PABPN1 Poly(A) binding protein nuclear 1 in Equus caballus [F6PH48]

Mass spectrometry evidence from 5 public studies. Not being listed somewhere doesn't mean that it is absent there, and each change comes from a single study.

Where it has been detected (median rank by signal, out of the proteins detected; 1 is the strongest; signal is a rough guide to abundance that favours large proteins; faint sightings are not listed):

  myofibroblasts | rank 990 of 3200 (1 study)
  endometrium | rank 1200 of 2000 (1 study)
  left atrium | rank 1600 of 2500 (1 study)
  common digital extensor tendon | rank 2100 of 3800 (1 study)
  superficial digital flexor tendon | rank 2300 of 4600 (1 study)
  articular cartilage | rank 2000 of 3000 (1 study)
  deep digital flexor tendon | rank 2600 of 3900 (1 study)